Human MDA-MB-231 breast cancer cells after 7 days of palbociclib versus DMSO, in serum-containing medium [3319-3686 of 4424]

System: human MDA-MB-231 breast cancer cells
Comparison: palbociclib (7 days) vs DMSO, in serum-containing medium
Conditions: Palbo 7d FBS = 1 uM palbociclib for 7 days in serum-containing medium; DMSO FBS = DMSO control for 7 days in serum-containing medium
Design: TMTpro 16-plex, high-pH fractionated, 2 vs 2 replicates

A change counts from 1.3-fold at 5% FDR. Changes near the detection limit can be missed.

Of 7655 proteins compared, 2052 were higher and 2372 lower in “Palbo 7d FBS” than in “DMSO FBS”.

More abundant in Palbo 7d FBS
EIF2AK3 – Eukaryotic translation initiation factor 2-alpha kinase 3 [1.4×]
TRAM1 – Translocating chain-associated membrane protein 1 [1.4×]
CAPZB – F-actin-capping protein subunit beta [1.4×]
CEMIP2 – Cell surface hyaluronidase CEMIP2 [1.4×]
ADA – Adenosine deaminase [1.4×]
STK11IP – Serine/threonine-protein kinase 11-interacting protein [1.4×]
PKIB – cAMP-dependent protein kinase inhibitor beta [1.4×]
POR – NADPH--cytochrome P450 reductase [1.4×]
TPM2 – Tropomyosin beta chain [1.4×]
PARD6B – Partitioning defective 6 homolog beta [1.4×]
TMT1A – Thiol S-methyltransferase TMT1A [1.4×]
ELMO1 – Engulfment and cell motility protein 1 [1.4×]
MYDGF – Myeloid-derived growth factor [1.4×]
ACTR2 – Actin-related protein 2 [1.4×]
MOB2 – MOB kinase activator 2 [1.4×]
ESYT2 – Extended synaptotagmin-2 [1.4×]
ARL1 – ADP-ribosylation factor-like protein 1 [1.4×]
TSC22D3 – TSC22 domain family protein 3 [1.4×]
RBCK1 – RanBP-type and C3HC4-type zinc finger-containing protein 1 [1.4×]
DENND5B – DENN domain-containing protein 5B [1.4×]
BTN2A1 – Butyrophilin subfamily 2 member A1 [1.4×]
ARHGAP12 – Rho GTPase-activating protein 12 [1.4×]
MIEN1 – Migration and invasion enhancer 1 [1.4×]
ASMTL – Probable bifunctional dTTP/UTP pyrophosphatase/methyltransferase protein [1.4×]
RAB8B – Ras-related protein Rab-8B [1.4×]
RAP1B – Ras-related protein Rap-1b [1.4×]
SVIL – Supervillin [1.4×]
MPDZ – Multiple PDZ domain protein [1.4×]
DOCK1 – Dedicator of cytokinesis protein 1 [1.4×]
WDR44 – WD repeat-containing protein 44 [1.4×]
FXN – Frataxin, mitochondrial [1.4×]
OASL – 2'-5'-oligoadenylate synthase-like protein [1.4×]
RNF170 – E3 ubiquitin-protein ligase RNF170 [1.4×]
CSGALNACT2 – Chondroitin sulfate N-acetylgalactosaminyltransferase 2 [1.4×]
GPR107 – Protein GPR107 [1.4×]
CBR1 – Carbonyl reductase [NADPH] 1 [1.4×]
NCKAP1 – Nck-associated protein 1 [1.4×]
NAPB – Beta-soluble NSF attachment protein [1.4×]
CNN2 – Calponin-2 [1.4×]
CTPS2 – CTP synthase 2 [1.4×]
C1GALT1C1 – C1GALT1-specific chaperone 1 [1.4×]
MARCHF5 – E3 ubiquitin-protein ligase MARCHF5 [1.4×]
ATG2A – Autophagy-related protein 2 homolog A [1.4×]
CARD6 – Caspase recruitment domain-containing protein 6 [1.4×]
PPP6R2 – Serine/threonine-protein phosphatase 6 regulatory subunit 2 [1.4×]
KATNAL1 – Katanin p60 ATPase-containing subunit A-like 1 [1.4×]
REPS2 – RalBP1-associated Eps domain-containing protein 2 [1.4×]
CAMK1D – Calcium/calmodulin-dependent protein kinase type 1D [1.4×]
ABHD11 – sn-1-specific diacylglycerol lipase ABHD11 [1.4×]
ARFGAP1 – ADP-ribosylation factor GTPase-activating protein 1 [1.4×]
GMFB – Glia maturation factor beta [1.4×]
STAP2 – Signal-transducing adaptor protein 2 [1.4×]
TRAPPC6B – Trafficking protein particle complex subunit 6B [1.4×]
DST – Dystonin [1.4×]
FGFR3 – Fibroblast growth factor receptor 3 [1.4×]
VDAC3 – Non-selective voltage-gated ion channel VDAC3 [1.4×]
AP3M1 – AP-3 complex subunit mu-1 [1.4×]
MYL6 – Myosin light polypeptide 6 [1.4×]
BSDC1 – BSD domain-containing protein 1 [1.4×]
ITPR1 – Inositol 1,4,5-trisphosphate-gated calcium channel ITPR1 [1.4×]
MOCS1 – Molybdenum cofactor biosynthesis protein 1 [1.4×]
PARL – Presenilin-associated rhomboid-like protein, mitochondrial [1.4×]
MLEC – Malectin [1.4×]
TOR1AIP2 – Torsin-1A-interacting protein 2 [1.4×]
ARPC5 – Actin-related protein 2/3 complex subunit 5 [1.4×]
WDR7 – WD repeat-containing protein 7 [1.4×]
CHID1 – Chitinase domain-containing protein 1 [1.4×]
PPP1R18 – Phostensin [1.4×]
TBC1D13 – TBC1 domain family member 13 [1.4×]
DMXL2 – DmX-like protein 2 [1.4×]
NQO2 – Ribosyldihydronicotinamide dehydrogenase [quinone] [1.4×]
RBL2 – Retinoblastoma-like protein 2 [1.4×]
SH3BGRL3 – SH3 domain-binding glutamic acid-rich-like protein 3 [1.4×]
SUMF1 – Formylglycine-generating enzyme [1.4×]
ARHGEF17 – Rho guanine nucleotide exchange factor 17 [1.4×]
TBXAS1 – Thromboxane-A synthase [1.4×]
ITGB3 – Integrin beta-3 [1.4×]
CADM4 – Cell adhesion molecule 4 [1.4×]
PANX1 – Pannexin-1 [1.4×]
RUFY3 – Protein RUFY3 [1.4×]
SNX21 – Sorting nexin-21 [1.4×]
ICA1 – Islet cell autoantigen 1 [1.4×]
GANC – Neutral alpha-glucosidase C [1.4×]
NHSL3 – NHS-like protein 3 [1.4×]
FAH – Fumarylacetoacetase [1.4×]
NCEH1 – Neutral cholesterol ester hydrolase 1 [1.4×]
CERS5 – Ceramide synthase 5 [1.4×]
ATP6V1E1 – V-type proton ATPase subunit E 1 [1.4×]
STX2 – Syntaxin-2 [1.4×]
ITPRID2 – Protein ITPRID2 [1.4×]
SP110 – Sp110 nuclear body protein [1.4×]
OXR1 – Oxidation resistance protein 1 [1.4×]
TMEM263 – Transmembrane protein 263 [1.4×]
CDC42EP2 – Cdc42 effector protein 2 [1.4×]
SPNS1 – Protein spinster homolog 1 [1.4×]
DYNC1I1 – Cytoplasmic dynein 1 intermediate chain 1 [1.4×]
TXN2 – Thioredoxin, mitochondrial [1.4×]
STXBP3 – Syntaxin-binding protein 3 [1.4×]
NHERF1 – Na(+)/H(+) exchange regulatory cofactor NHE-RF1 [1.4×]
MTPN – Myotrophin [1.4×]
MICALL2 – MICAL-like protein 2 [1.4×]
HECTD3 – E3 ubiquitin-protein ligase HECTD3 [1.4×]
LRRC8E – Volume-regulated anion channel subunit LRRC8E [1.4×]
TLN2 – Talin-2 [1.4×]
DNAJC16 – DnaJ homolog subfamily C member 16 [1.4×]
COX4I1 – Cytochrome c oxidase subunit 4 isoform 1, mitochondrial [1.4×]
DCTN2 – Dynactin subunit 2 [1.4×]
TMEM165 – Putative divalent cation/proton antiporter TMEM165 [1.4×]
CDCP1 – CUB domain-containing protein 1 [1.4×]
UBE2D1 – Ubiquitin-conjugating enzyme E2 D1 [1.4×]
IQSEC2 – IQ motif and SEC7 domain-containing protein 2 [1.4×]
ANKRD46 – Ankyrin repeat domain-containing protein 46 [1.4×]
PPP1R12B – Protein phosphatase 1 regulatory subunit 12B [1.4×]
IQGAP1 – Ras GTPase-activating-like protein IQGAP1 [1.4×]
NDUFA5 – NADH dehydrogenase [ubiquinone] 1 alpha subcomplex subunit 5 [1.4×]
SELENOM – Selenoprotein M [1.4×]
OAS3 – 2'-5'-oligoadenylate synthase 3 [1.4×]
DUSP3 – Dual specificity protein phosphatase 3 [1.4×]
PNPO – Pyridoxine-5'-phosphate oxidase [1.4×]
ACADSB – Short/branched chain specific acyl-CoA dehydrogenase, mitochondrial [1.4×]
FKRP – Ribitol 5-phosphate transferase FKRP [1.4×]
HID1 – Protein HID1 [1.4×]
TMEM30A – Cell cycle control protein 50A [1.4×]
RPS6KC1 – Ribosomal protein S6 kinase delta-1 [1.4×]
SLC15A4 – Solute carrier family 15 member 4 [1.4×]
NHERF2 – Na(+)/H(+) exchange regulatory cofactor NHE-RF2 [1.4×]
RABEP2 – Rab GTPase-binding effector protein 2 [1.4×]
CCDC93 – Coiled-coil domain-containing protein 93 [1.4×]
MAP3K6 – Mitogen-activated protein kinase kinase kinase 6 [1.4×]
NEXN – Nexilin [1.4×]
CYLD – Ubiquitin carboxyl-terminal hydrolase CYLD [1.4×]
EXOC8 – Exocyst complex component 8 [1.4×]
MAN1A2 – Mannosyl-oligosaccharide 1,2-alpha-mannosidase IB [1.4×]
DHTKD1 – 2-oxoadipate dehydrogenase complex component E1 [1.4×]
ZZEF1 – Zinc finger ZZ-type and EF-hand domain-containing protein 1 [1.4×]
TMEM65 – Transmembrane protein 65 [1.4×]
ALDOA – Fructose-bisphosphate aldolase A [1.4×]
SKIC2 – Superkiller complex protein 2 [1.4×]
ITSN1 – Intersectin-1 [1.4×]
MOSPD2 – Motile sperm domain-containing protein 2 [1.4×]
ALG11 – GDP-Man:Man(3)GlcNAc(2)-PP-Dol alpha-1,2-mannosyltransferase [1.4×]
B3GALT6 – Beta-1,3-galactosyltransferase 6 [1.4×]
ATP9B – Probable phospholipid-transporting ATPase IIB [1.4×]
EHD1 – EH domain-containing protein 1 [1.4×]
NCK2 – Cytoplasmic protein NCK2 [1.4×]
YBEY – Endoribonuclease YbeY [1.4×]
RAB27A – Ras-related protein Rab-27A [1.4×]
SIPA1 – Signal-induced proliferation-associated protein 1 [1.4×]
ANKFY1 – Rabankyrin-5 [1.4×]
TPD52L2 – Tumor protein D54 [1.4×]
MT1X – Metallothionein-1X [1.4×]
C2CD2 – C2 domain-containing protein 2 [1.4×]
MYO5A – Unconventional myosin-Va [1.4×]
ACOX1 – Peroxisomal acyl-coenzyme A oxidase 1 [1.4×]
HACL1 – 2-hydroxyacyl-CoA lyase 1 [1.4×]
TRIM21 – E3 ubiquitin-protein ligase TRIM21 [1.4×]
CTNNB1 – Catenin beta-1 [1.4×]
FNBP1L – Formin-binding protein 1-like [1.4×]
LRSAM1 – E3 ubiquitin-protein ligase LRSAM1 [1.4×]
GMPR – GMP reductase 1 [1.4×]
IDS – Iduronate 2-sulfatase [1.4×]
CUL4B – Cullin-4B [1.4×]
NDUFS3 – NADH dehydrogenase [ubiquinone] iron-sulfur protein 3, mitochondrial [1.4×]
ATM – Serine-protein kinase ATM [1.4×]
PHAF1 – Phagosome assembly factor 1 [1.4×]
NUDT2 – Bis(5'-nucleosyl)-tetraphosphatase [asymmetrical] [1.4×]
LPGAT1 – Acyl-CoA:lysophosphatidylglycerol acyltransferase 1 [1.4×]
SAMD9 – Sterile alpha motif domain-containing protein 9 [1.4×]
RIGI – Antiviral innate immune response receptor RIG-I [1.4×]
DNAJB2 – DnaJ homolog subfamily B member 2 [1.4×]
ACOT8 – Acyl-coenzyme A thioesterase 8 [1.4×]
CYFIP1 – Cytoplasmic FMR1-interacting protein 1 [1.4×]
DCTN3 – Dynactin subunit 3 [1.4×]
SEC24A – Protein transport protein Sec24A [1.3×]
WDR45 – WD repeat domain phosphoinositide-interacting protein 4 [1.3×]
SCFD1 – Sec1 family domain-containing protein 1 [1.3×]
IRF3 – Interferon regulatory factor 3 [1.3×]
CTSL – Procathepsin L [1.3×]
CUL9 – Cullin-9 [1.3×]
FIS1 – Mitochondrial fission 1 protein [1.3×]
NCAM2 – Neural cell adhesion molecule 2 [1.3×]
KCTD18 – BTB/POZ domain-containing protein KCTD18 [1.3×]
ASPH – Aspartyl/asparaginyl beta-hydroxylase [1.3×]
SORT1 – Sortilin [1.3×]

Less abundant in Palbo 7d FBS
IPO11 – Importin-11 [1.5×]
METTL2B – tRNA N(3)-cytidine methyltransferase METTL2B [1.5×]
JUND – Transcription factor JunD [1.5×]
FAM98B – Protein FAM98B [1.5×]
TRIT1 – tRNA dimethylallyltransferase [1.5×]
TFAM – Transcription factor A, mitochondrial [1.5×]
NGRN – Neugrin [1.5×]
LDHD – Probable D-lactate dehydrogenase, mitochondrial [1.5×]
AVEN – Cell death regulator Aven [1.5×]
CPSF4 – Cleavage and polyadenylation specificity factor subunit 4 [1.5×]
FIP1L1 – Pre-mRNA 3'-end-processing factor FIP1 [1.5×]
BRD7 – Bromodomain-containing protein 7 [1.5×]
BCHE – Cholinesterase [1.5×]
AAAS – Aladin [1.5×]
SUMO4 – Small ubiquitin-related modifier 4 [1.5×]
CHD3 – Chromodomain-helicase-DNA-binding protein 3 [1.5×]
EEF1A1 – Elongation factor 1-alpha 1 [1.5×]
CELF1 – CUGBP Elav-like family member 1 [1.5×]
RPRD2 – Regulation of nuclear pre-mRNA domain-containing protein 2 [1.5×]
RPS20 – Small ribosomal subunit protein uS10 [1.5×]
LIX1L – LIX1-like protein [1.5×]
CDK7 – Cyclin-dependent kinase 7 [1.5×]
MTA3 – Metastasis-associated protein MTA3 [1.5×]
HMGN1 – Non-histone chromosomal protein HMG-14 [1.5×]
NAA15 – N-alpha-acetyltransferase 15, NatA auxiliary subunit [1.5×]
NOC3L – Nucleolar complex protein 3 homolog [1.5×]
RPS6KA4 – Ribosomal protein S6 kinase alpha-4 [1.5×]
RPL29 – Large ribosomal subunit protein eL29 [1.5×]
RPL26 – Large ribosomal subunit protein uL24 [1.5×]
MAP2K7 – Dual specificity mitogen-activated protein kinase kinase 7 [1.5×]
RPP25 – Ribonuclease P protein subunit p25 [1.5×]
ELAVL1 – ELAV-like protein 1 [1.5×]
TRIM33 – E3 ubiquitin-protein ligase TRIM33 [1.5×]
PPIL1 – Peptidyl-prolyl cis-trans isomerase-like 1 [1.5×]
WDR33 – pre-mRNA 3' end processing protein WDR33 [1.5×]
CNOT7 – CCR4-NOT transcription complex subunit 7 [1.5×]
TRMT5 – tRNA (guanine(37)-N(1))-methyltransferase [1.5×]
RPS8 – Small ribosomal subunit protein eS8 [1.5×]
UBA2 – SUMO-activating enzyme subunit 2 [1.5×]
NKTR – NK-tumor recognition protein [1.5×]
PPP1R10 – Serine/threonine-protein phosphatase 1 regulatory subunit 10 [1.5×]
LSM6 – U6 snRNA-associated Sm-like protein LSm6 [1.5×]
TUT1 – Speckle targeted PIP5K1A-regulated poly(A) polymerase [1.5×]
C5orf22 – UPF0489 protein C5orf22 [1.5×]
POLR3D – DNA-directed RNA polymerase III subunit RPC4 [1.5×]
CDK5RAP1 – Mitochondrial tRNA methylthiotransferase CDK5RAP1 [1.5×]
ANAPC13 – Anaphase-promoting complex subunit 13 [1.5×]
SRSF4 – Serine/arginine-rich splicing factor 4 [1.5×]
EIF4B – Eukaryotic translation initiation factor 4B [1.5×]
PFDN2 – Prefoldin subunit 2 [1.5×]
PTGES3 – Prostaglandin E synthase 3 [1.5×]
ZNF629 – Zinc finger protein 629 [1.5×]
NCOR2 – Nuclear receptor corepressor 2 [1.5×]
RAB3B – Ras-related protein Rab-3B [1.5×]
ILF2 – Interleukin enhancer-binding factor 2 [1.5×]
RPL36AL – Ribosomal protein eL42-like [1.5×]
TOP2B – DNA topoisomerase 2-beta [1.5×]
CEP41 – Centrosomal protein of 41 kDa [1.5×]
BRWD1 – Bromodomain and WD repeat-containing protein 1 [1.5×]
LMO4 – LIM domain transcription factor LMO4 [1.5×]
NXT1 – NTF2-related export protein 1 [1.5×]
CNST – Consortin [1.5×]
NAA10 – N-alpha-acetyltransferase 10 [1.5×]
ZHX1 – Zinc fingers and homeoboxes protein 1 [1.5×]
RBM42 – RNA-binding protein 42 [1.5×]
IFI16 – Gamma-interferon-inducible protein 16 [1.5×]
LSM5 – U6 snRNA-associated Sm-like protein LSm5 [1.5×]
RPLP0 – Large ribosomal subunit protein uL10 [1.5×]
CNOT3 – CCR4-NOT transcription complex subunit 3 [1.5×]
WDR4 – tRNA (guanine-N(7)-)-methyltransferase non-catalytic subunit WDR4 [1.5×]
STRBP – Spermatid perinuclear RNA-binding protein [1.5×]
CDK12 – Cyclin-dependent kinase 12 [1.5×]
ARMC6 – Armadillo repeat-containing protein 6 [1.5×]
BRPF3 – Bromodomain and PHD finger-containing protein 3 [1.5×]
RSL24D1 – Probable ribosome biogenesis protein RLP24 [1.5×]
JARID2 – Protein Jumonji [1.5×]
MAFK – Transcription factor MafK [1.5×]
TCF20 – Transcription factor 20 [1.5×]
MZT2B – Mitotic-spindle organizing protein 2B [1.5×]
CFAP97 – Cilia- and flagella-associated protein 97 [1.5×]
NUP98 – Nuclear pore complex protein Nup98-Nup96 [1.5×]
CWF19L1 – CWF19-like protein 1 [1.5×]
MTRR – Methionine synthase reductase [1.5×]
FMNL1 – Formin-like protein 1 [1.5×]
RPS23 – Small ribosomal subunit protein uS12 [1.5×]
RPL35 – Large ribosomal subunit protein uL29 [1.5×]
CDC34 – Ubiquitin-conjugating enzyme E2 R1 [1.5×]
ARFRP1 – ADP-ribosylation factor-related protein 1 [1.5×]
POLR1B – DNA-directed RNA polymerase I subunit RPA2 [1.5×]
ASH1L – Histone-lysine N-methyltransferase ASH1L [1.5×]
ALKBH8 – tRNA (carboxymethyluridine(34)-5-O)-methyltransferase ALKBH8 [1.5×]
LYSMD2 – LysM and putative peptidoglycan-binding domain-containing protein 2 [1.5×]
SMIM12 – Small integral membrane protein 12 [1.5×]
SLC37A4 – Glucose-6-phosphate exchanger SLC37A4 [1.5×]
ZNF638 – Zinc finger protein 638 [1.5×]
NAV3 – Neuron navigator 3 [1.5×]
UBXN1 – UBX domain-containing protein 1 [1.5×]
ZNF292 – Zinc finger protein 292 [1.5×]
TOMM5 – Mitochondrial import receptor subunit TOM5 homolog [1.5×]
NFIX – Nuclear factor 1 X-type [1.5×]
TTC27 – Tetratricopeptide repeat protein 27 [1.5×]
MITD1 – MIT domain-containing protein 1 [1.5×]
FAM200C – Protein FAM200C [1.5×]
NUCKS1 – Nuclear ubiquitous casein and cyclin-dependent kinase substrate 1 [1.5×]
EXOSC4 – Exosome complex component RRP41 [1.5×]
CLMN – Calmin [1.5×]
FAM120C – Constitutive coactivator of PPAR-gamma-like protein 2 [1.5×]
RBM15 – RNA-binding protein 15 [1.5×]
POLR3E – DNA-directed RNA polymerase III subunit RPC5 [1.5×]
TRRAP – Transformation/transcription domain-associated protein [1.5×]
SUGT1 – Protein SGT1 homolog [1.5×]
RBM12B – RNA-binding protein 12B [1.5×]
CCDC117 – Coiled-coil domain-containing protein 117 [1.5×]
EIF3E – Eukaryotic translation initiation factor 3 subunit E [1.5×]
SENP5 – Sentrin-specific protease 5 [1.5×]
NUP62 – Nuclear pore glycoprotein p62 [1.5×]
NOL9 – Polynucleotide 5'-hydroxyl-kinase NOL9 [1.5×]
FIBP – Acidic fibroblast growth factor intracellular-binding protein [1.5×]
BZW1 – eIF5-mimic protein 2 [1.5×]
MED15 – Mediator of RNA polymerase II transcription subunit 15 [1.5×]
NFXL1 – NF-X1-type zinc finger protein NFXL1 [1.5×]
POLR2B – DNA-directed RNA polymerase II subunit RPB2 [1.5×]
NUP107 – Nuclear pore complex protein Nup107 [1.5×]
LSM8 – U6 snRNA-associated Sm-like protein LSm8 [1.5×]
C1orf52 – UPF0690 protein C1orf52 [1.5×]
MBD1 – Methyl-CpG-binding domain protein 1 [1.5×]
RPL18A – Large ribosomal subunit protein eL20 [1.5×]
ZNRD2 – Protein ZNRD2 [1.5×]
ZMYM4 – Zinc finger MYM-type protein 4 [1.5×]
SGF29 – SAGA-associated factor 29 [1.5×]
EIF2A – Eukaryotic translation initiation factor 2A [1.5×]
LMNB2 – Lamin-B2 [1.5×]
PTS – 6-pyruvoyl tetrahydrobiopterin synthase [1.5×]
EIF3CL – Eukaryotic translation initiation factor 3 subunit C-like protein [1.5×]
DHX35 – Probable ATP-dependent RNA helicase DHX35 [1.5×]
RACK1 – Small ribosomal subunit protein RACK1 [1.5×]
ATF2 – Cyclic AMP-dependent transcription factor ATF-2 [1.5×]
PIAS1 – E3 SUMO-protein ligase PIAS1 [1.5×]
DPF3 – Zinc finger protein DPF3 [1.5×]
FTO – Alpha-ketoglutarate-dependent dioxygenase FTO [1.5×]
KDM8 – Bifunctional peptidase and arginyl-hydroxylase JMJD5 [1.5×]
SELENOK – Selenoprotein K [1.5×]
HAUS7 – HAUS augmin-like complex subunit 7 [1.5×]
IPO8 – Importin-8 [1.5×]
SENP1 – Sentrin-specific protease 1 [1.5×]
BAG2 – BAG family molecular chaperone regulator 2 [1.5×]
PSMC3 – 26S proteasome regulatory subunit 6A [1.5×]
KDM5A – Lysine-specific demethylase 5A [1.5×]
ENSA – Alpha-endosulfine [1.5×]
EIF1B – Eukaryotic translation initiation factor 1b [1.5×]
DDX39B – Spliceosome RNA helicase DDX39B [1.5×]
WRNIP1 – ATPase WRNIP1 [1.5×]
TRERF1 – Transcriptional-regulating factor 1 [1.5×]
ESCO1 – N-acetyltransferase ESCO1 [1.5×]
TOMM7 – Mitochondrial import receptor subunit TOM7 homolog [1.5×]
BZW2 – eIF5-mimic protein 1 [1.5×]
URM1 – Ubiquitin-related modifier 1 [1.5×]
POLR2E – DNA-directed RNA polymerases I, II, and III subunit RPABC1 [1.5×]
ELK1 – ETS domain-containing protein Elk-1 [1.5×]
EIF3B – Eukaryotic translation initiation factor 3 subunit B [1.5×]
SHPRH – E3 ubiquitin-protein ligase SHPRH [1.5×]
SET – Protein SET [1.5×]
GPSM2 – G-protein-signaling modulator 2 [1.5×]
ANKRD50 – Ankyrin repeat domain-containing protein 50 [1.5×]
PIH1D1 – PIH1 domain-containing protein 1 [1.5×]
ZNF765 – Zinc finger protein 765 [1.5×]
GLYR1 – Cytokine-like nuclear factor N-PAC [1.5×]
MED18 – Mediator of RNA polymerase II transcription subunit 18 [1.5×]
EAF1 – ELL-associated factor 1 [1.5×]
EIF3M – Eukaryotic translation initiation factor 3 subunit M [1.5×]
EIF3J – Eukaryotic translation initiation factor 3 subunit J [1.5×]
RPL22 – Large ribosomal subunit protein eL22 [1.5×]
CEP55 – Centrosomal protein of 55 kDa [1.5×]
MTF2 – Metal-response element-binding transcription factor 2 [1.5×]
GABPA – GA-binding protein alpha chain [1.5×]
KDM1B – Lysine-specific histone demethylase 2 [1.5×]
NUP93 – Nuclear pore complex protein Nup93 [1.5×]
CDKN2AIPNL – CDKN2AIP N-terminal-like protein [1.5×]
CERS6 – Ceramide synthase 6 [1.5×]
CKAP5 – Cytoskeleton-associated protein 5 [1.5×]
TIAL1 – Nucleolysin TIAR [1.5×]
TIMM23 – Mitochondrial import inner membrane translocase subunit Tim23 [1.5×]
POLR1C – DNA-directed RNA polymerases I and III subunit RPAC1 [1.5×]
IRF2BPL – Probable E3 ubiquitin-protein ligase IRF2BPL [1.5×]